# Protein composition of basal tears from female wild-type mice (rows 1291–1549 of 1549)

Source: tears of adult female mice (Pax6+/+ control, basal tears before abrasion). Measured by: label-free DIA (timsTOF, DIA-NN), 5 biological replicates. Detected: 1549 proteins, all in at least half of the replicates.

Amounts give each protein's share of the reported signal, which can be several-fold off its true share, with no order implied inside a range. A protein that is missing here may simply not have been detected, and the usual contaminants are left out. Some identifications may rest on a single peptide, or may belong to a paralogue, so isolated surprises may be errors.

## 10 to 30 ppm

| Symbol | Protein |
| --- | --- |
| Ablim1 | Actin-binding LIM protein 1 |
| Acaca | Acetyl-CoA carboxylase 1 |
| Acap2 | Arf-GAP with coiled-coil, ANK repeat and PH domain-containing protein 2 |
| Acat1 | Acetyl-CoA acetyltransferase, mitochondrial |
| Acyp1 | Acylphosphatase-1 |
| Adprh | ADP-ribosylhydrolase ARH1 |
| Adprs | ADP-ribosylhydrolase ARH3 |
| Aimp1 | Aminoacyl tRNA synthase complex-interacting multifunctional protein 1 |
| Aimp2 | Aminoacyl tRNA synthase complex-interacting multifunctional protein 2 |
| Ak3 | GTP:AMP phosphotransferase AK3, mitochondrial |
| Alcam | CD166 antigen |
| Ankrd13a | Ankyrin repeat domain-containing protein 13A |
| Anp32b | Acidic leucine-rich nuclear phosphoprotein 32 family member B |
| Ap3d1 | AP-3 complex subunit delta-1 |
| Arap1 | Arf-GAP with Rho-GAP domain, ANK repeat and PH domain-containing protein 1 |
| Asph | Aspartyl/asparaginyl beta-hydroxylase |
| Atg7 | Ubiquitin-like modifier-activating enzyme ATG7 |
| Atp5mk | ATP synthase F(0) complex subunit k, mitochondrial |
| Atp6v0d1 | V-type proton ATPase subunit d 1 |
| Baiap2 | BAR/IMD domain-containing adapter protein 2 |
| Braf | Serine/threonine-protein kinase B-raf |
| Cbx3 | Chromobox protein homolog 3 |
| Ccl28 | C-C motif chemokine 28 |
| Cln5 | Bis(monoacylglycero)phosphate synthase CLN5 |
| Cops5 | COP9 signalosome complex subunit 5 |
| Cpa4 | Carboxypeptidase A4 |
| Cpne1 | Copine-1 |
| Cpped1 | Serine/threonine-protein phosphatase CPPED1 |
| Crk | Adapter molecule crk |
| Csad | Cysteine sulfinic acid decarboxylase |
| Csde1 | Cold shock domain-containing protein E1 |
| Cth | Cystathionine gamma-lyase |
| Cyp2a5 | Cytochrome P450 2A5 |
| Cyrib | CYFIP-related Rac1 interactor B |
| Dctn4 | Dynactin subunit 4 |
| Ddi2 | Protein DDI1 homolog 2 |
| Dera | Deoxyribose-phosphate aldolase |
| Dhx15 | ATP-dependent RNA helicase DHX15 |
| Dld | Dihydrolipoyl dehydrogenase, mitochondrial |
| Dnajb1 | DnaJ homolog subfamily B member 1 |
| Dnajb6/Dnajb7 | DnaJ homolog subfamily B member 6 |
| Echs1 | Enoyl-CoA hydratase, mitochondrial |
| Ecpas | Proteasome adapter and scaffold protein ECM29 |
| Eif3d | Eukaryotic translation initiation factor 3 subunit D |
| Eif3m | Eukaryotic translation initiation factor 3 subunit M |
| Eif4g1 | Eukaryotic translation initiation factor 4 gamma 1 |
| Eloc | Elongin-C |
| Epb41l5 | Band 4.1-like protein 5 |
| Erap1 | Endoplasmic reticulum aminopeptidase 1 |
| Fcho2 | F-BAR domain only protein 2 |
| Gart | Trifunctional purine biosynthetic protein adenosine-3 |
| Gatd3 | Glutamine amidotransferase-like class 1 domain-containing protein 3, mitochondrial |
| Gc | Vitamin D-binding protein |
| Gclm | Glutamate--cysteine ligase regulatory subunit |
| Gga1 | ADP-ribosylation factor-binding protein GGA1 |
| Ghr | Growth hormone receptor |
| Glrx | Glutaredoxin-1 |
| Gmppa | Mannose-1-phosphate guanylyltransferase regulatory subunit alpha |
| Gng12 | Guanine nucleotide-binding protein G(I)/G(S)/G(O) subunit gamma-12 |
| Gns | N-acetylglucosamine-6-sulfatase |
| Got1 | Aspartate aminotransferase, cytoplasmic |
| Grb2 | Growth factor receptor-bound protein 2 |
| Gspt1 | Eukaryotic peptide chain release factor GTP-binding subunit ERF3A |
| Gstz1 | Maleylacetoacetate isomerase |
| Hdlbp | Vigilin |
| Hgs | Hepatocyte growth factor-regulated tyrosine kinase substrate |
| Hip1r | Huntingtin-interacting protein 1-related protein |
| Hipk4 | Homeodomain-interacting protein kinase 4 |
| Hmgb2 | High mobility group protein B2 |
| Hnrnph1 | Heterogeneous nuclear ribonucleoprotein H |
| Hnrnpl | Heterogeneous nuclear ribonucleoprotein L |
| Hnrnpul2 | Heterogeneous nuclear ribonucleoprotein U-like protein 2 |
| Hpx | Hemopexin |
| Ifi204 | Interferon-activable protein 204 |
| Igbp1 | Immunoglobulin-binding protein 1 |
| Ighv3-6 | Ig heavy chain V region 3-6 |
| Ipo7 | Importin-7 |
| Irf6 | Interferon regulatory factor 6 |
| Khsrp | Far upstream element-binding protein 2 |
| Kif1b | Kinesin-like protein KIF1B |
| Klc1 | Kinesin light chain 1 |
| Klc3 | Kinesin light chain 3 |
| Klc4 | Kinesin light chain 4 |
| Klhl36 | Kelch-like protein 36 |
| Lcn2 | Neutrophil gelatinase-associated lipocalin |
| Lman2 | Vesicular integral-membrane protein VIP36 |
| Lratd1 | Protein LRATD1 |
| M6pr | Cation-dependent mannose-6-phosphate receptor |
| Man2c1 | Alpha-mannosidase 2C1 |
| Mansc1 | MANSC domain-containing protein 1 |
| Map1lc3a/Map1lc3b | Microtubule-associated protein 1 light chain 3 alpha |
| Mapre1 | Microtubule-associated protein RP/EB family member 1 |
| Memo1 | Protein MEMO1 |
| Mindy1 | Ubiquitin carboxyl-terminal hydrolase MINDY-1 |
| Mtch2 | Mitochondrial carrier homolog 2 |
| Mvd | Diphosphomevalonate decarboxylase |
| Mvk | Mevalonate kinase |
| Myof | Myoferlin |
| Naa15 | N-alpha-acetyltransferase 15, NatA auxiliary subunit |
| Ncl | Nucleolin |
| Ndrg1 | Protein NDRG1 |
| Ndufs1 | NADH-ubiquinone oxidoreductase 75 kDa subunit, mitochondrial |
| Nebl | LIM zinc-binding domain-containing Nebulette |
| Nedd4 | E3 ubiquitin-protein ligase NEDD4 |
| Neu1 | Sialidase-1 |
| Nid2 | Nidogen-2 |
| Nrdc | Nardilysin |
| Nucks1 | Nuclear ubiquitous casein and cyclin-dependent kinase substrate 1 |
| Oat | Ornithine aminotransferase, mitochondrial |
| Ocm | Oncomodulin |
| Ogdh | 2-oxoglutarate dehydrogenase complex component E1 |
| Osbpl3 | Oxysterol-binding protein-related protein 3 |
| Osbpl9 | Oxysterol-binding protein-related protein 9 |
| P01806 | Ig heavy chain V region 441 |
| P03976 | Ig kappa chain V-II region 17S29.1 |
| P03977 | Ig kappa chain V-III region 50S10.1 |
| P03987 | Ig gamma-3 chain C region |
| P18525 | Ig heavy chain V region 5-84 |
| Papss1 | Bifunctional 3'-phosphoadenosine 5'-phosphosulfate synthase 1 |
| Pdcd5 | Programmed cell death protein 5 |
| Pfkm | ATP-dependent 6-phosphofructokinase, muscle type |
| Pitpnb | Phosphatidylinositol transfer protein beta isoform |
| Pmm1 | Phosphomannomutase 1 |
| Ppp1r13l | RelA-associated inhibitor |
| Ppp2r5a | Serine/threonine-protein phosphatase 2A 56 kDa regulatory subunit alpha isoform |
| Ppp2r5b | Serine/threonine-protein phosphatase 2A 56 kDa regulatory subunit beta isoform |
| Ppp2r5e | Serine/threonine-protein phosphatase 2A 56 kDa regulatory subunit epsilon isoform |
| Ppp3r1 | Calcineurin subunit B type 1 |
| Ppp6c | Serine/threonine-protein phosphatase 6 catalytic subunit |
| Prkaa1 | 5'-AMP-activated protein kinase catalytic subunit alpha-1 |
| Prkab1 | 5'-AMP-activated protein kinase subunit beta-1 |
| Prkaca | cAMP-dependent protein kinase catalytic subunit alpha |
| Prkar2a | cAMP-dependent protein kinase type II-alpha regulatory subunit |
| Prkci | Protein kinase C iota type |
| Prom1 | Prominin-1 |
| Prrc1 | Protein PRRC1 |
| Prss22 | Brain-specific serine protease 4 |
| Ptms | Parathymosin |
| Ptpn11 | Tyrosine-protein phosphatase non-receptor type 11 |
| Pxdn | Peroxidasin homolog |
| Pycr3 | Pyrroline-5-carboxylate reductase 3 |
| Q8WUR0 | Protein C19orf12 homolog |
| Rab8a | Ras-related protein Rab-8A |
| Rangap1 | Ran GTPase-activating protein 1 |
| Rbx1 | E3 ubiquitin-protein ligase RBX1 |
| Relch | RAB11-binding protein RELCH |
| Reps2 | RalBP1-associated Eps domain-containing protein 2 |
| Rhob | Rho-related GTP-binding protein RhoB |
| Rpl28 | Large ribosomal subunit protein eL28 |
| Rrbp1 | Ribosome-binding protein 1 |
| Rtcb | RNA-splicing ligase RtcB homolog |
| Scfd1 | Sec1 family domain-containing protein 1 |
| Sec13 | Protein SEC13 homolog |
| Sec22b | Vesicle-trafficking protein SEC22b |
| Serpina1c | Alpha-1-antitrypsin 1-3 |
| Serpinb2 | Plasminogen activator inhibitor 2, macrophage |
| Setd7 | Histone-lysine N-methyltransferase SETD7 |
| Sh3bgrl2 | SH3 domain-binding glutamic acid-rich-like protein 2 |
| Sh3bp1 | SH3 domain-binding protein 1 |
| Slc12a2 | Solute carrier family 12 member 2 |
| Slc27a4 | Long-chain fatty acid transport protein 4 |
| Slc28a3 | Solute carrier family 28 member 3 |
| Slc5a1 | Sodium/glucose cotransporter 1 |
| Slc5a8 | Sodium-coupled monocarboxylate transporter 1 |
| Snrpd2 | Small nuclear ribonucleoprotein Sm D2 |
| Snx5 | Sorting nexin-5 |
| Snx6 | Sorting nexin-6 |
| Sorbs1 | Sorbin and SH3 domain-containing protein 1 |
| Sphk2 | Sphingosine kinase 2 |
| Stk38 | Serine/threonine-protein kinase 38 |
| Strap | Serine-threonine kinase receptor-associated protein |
| Stx7 | Syntaxin-7 |
| Stxbp2 | Syntaxin-binding protein 2 |
| Sytl1 | Synaptotagmin-like protein 1 |
| Tmpo | Lamina-associated polypeptide 2, isoforms beta/delta/epsilon/gamma |
| Tmprss11g | Transmembrane protease serine 11G |
| Tnks1bp1 | 182 kDa tankyrase-1-binding protein |
| Tnpo1 | Transportin-1 |
| Trafd1 | TRAF-type zinc finger domain-containing protein 1 |
| Trim28 | Transcription intermediary factor 1-beta |
| Tsn | Translin |
| Ttc39b | Tetratricopeptide repeat protein 39B |
| Ttll12 | Tubulin--tyrosine ligase-like protein 12 |
| Tubb2b | Tubulin beta-2B chain |
| Tufm | Elongation factor Tu, mitochondrial |
| Txndc12 | Thioredoxin domain-containing protein 12 |
| Uap1l1 | UDP-N-acetylhexosamine pyrophosphorylase-like protein 1 |
| Uba5 | Ubiquitin-like modifier-activating enzyme 5 |
| Uba6 | Ubiquitin-like modifier-activating enzyme 6 |
| Ube2i | SUMO-conjugating enzyme UBC9 |
| Ube2m | NEDD8-conjugating enzyme Ubc12 |
| Ubqln1 | Ubiquilin-1 |
| Unc45a | Protein unc-45 homolog A |
| Uqcr10 | Cytochrome b-c1 complex subunit 9 |
| Uqcrc2 | Cytochrome b-c1 complex subunit 2, mitochondrial |
| Uxs1 | UDP-glucuronic acid decarboxylase 1 |
| Vapb | Vesicle-associated membrane protein-associated protein B |
| Vps28 | Vacuolar protein sorting-associated protein 28 homolog |
| Vps29 | Vacuolar protein sorting-associated protein 29 |
| Vps36 | Vacuolar protein-sorting-associated protein 36 |
| Wbp2 | WW domain-binding protein 2 |
| Wdr26 | WD repeat-containing protein 26 |
| Yars1 | Tyrosine--tRNA ligase, cytoplasmic |

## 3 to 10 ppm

| Gene | Protein name |
| --- | --- |
| Ankfy1 | Rabankyrin-5 |
| Arhgef18 | Rho guanine nucleotide exchange factor 18 |
| Arih1 | E3 ubiquitin-protein ligase ARIH1 |
| Bag6 | Large proline-rich protein BAG6 |
| Cad | Multifunctional protein CAD |
| Cert1 | Ceramide transfer protein |
| Cfl2 | Cofilin-2 |
| Clic4 | Chloride intracellular channel protein 4 |
| Cmpk2 | UMP-CMP kinase 2, mitochondrial |
| Ddx1 | ATP-dependent RNA helicase DDX1 |
| Ddx6 | Probable ATP-dependent RNA helicase DDX6 |
| Dip2b | Disco-interacting protein 2 homolog B |
| Dlst | Dihydrolipoyllysine-residue succinyltransferase component of 2-oxoglutarate dehydrogenase complex, mitochondrial |
| Dock9 | Dedicator of cytokinesis protein 9 |
| Eif1/Eif1b | Eukaryotic translation initiation factor 1 |
| Eif1ax | Eukaryotic translation initiation factor 1A, X-chromosomal |
| Eif2a | Eukaryotic translation initiation factor 2A |
| Eif4a3 | Eukaryotic initiation factor 4A-III |
| Eif5 | Eukaryotic translation initiation factor 5 |
| Elmo3 | Engulfment and cell motility protein 3 |
| Engase | Cytosolic endo-beta-N-acetylglucosaminidase |
| Fermt3 | Fermitin family homolog 3 |
| G3bp1 | Ras GTPase-activating protein-binding protein 1 |
| Galk2 | N-acetylgalactosamine kinase |
| Gclc | Glutamate--cysteine ligase catalytic subunit |
| Hook3 | Protein Hook homolog 3 |
| Idh3a | Isocitrate dehydrogenase [NAD] subunit alpha, mitochondrial |
| Lpp | Lipoma-preferred partner homolog |
| Metap2 | Methionine aminopeptidase 2 |
| Myd88 | Myeloid differentiation primary response protein MyD88 |
| Myo18a | Unconventional myosin-XVIIIa |
| Ndufs8 | NADH dehydrogenase [ubiquinone] iron-sulfur protein 8, mitochondrial |
| Nek9 | Serine/threonine-protein kinase Nek9 |
| Nhlrc2 | NHL repeat-containing protein 2 |
| Pcyox1 | Prenylcysteine oxidase 1 |
| Pde12 | 2',5'-phosphodiesterase 12 |
| Pfas | Phosphoribosylformylglycinamidine synthase |
| Ppp1r2 | Protein phosphatase inhibitor 2 |
| Rcc2 | Protein RCC2 |
| Rpl37a | Large ribosomal subunit protein eL43 |
| Septin8 | Septin-8 |
| Serpina3b | Serine protease inhibitor A3B |
| Shtn1 | Shootin-1 |
| Siae | Sialate O-acetylesterase |
| Snd1 | Staphylococcal nuclease domain-containing protein 1 |
| Snf8 | Vacuolar-sorting protein SNF8 |
| Sord | Sorbitol dehydrogenase |
| Stam2 | Signal transducing adapter molecule 2 |
| Stim1 | Stromal interaction molecule 1 |
| Syap1 | Synapse-associated protein 1 |
| Tbc1d15 | TBC1 domain family member 15 |
| Tmed2 | Transmembrane emp24 domain-containing protein 2 |
| Tradd | Tumor necrosis factor receptor type 1-associated DEATH domain protein |
| Usp15 | Ubiquitin carboxyl-terminal hydrolase 15 |
| Ybx1 | Y-box-binding protein 1 |
| Ybx3 | Y-box-binding protein 3 |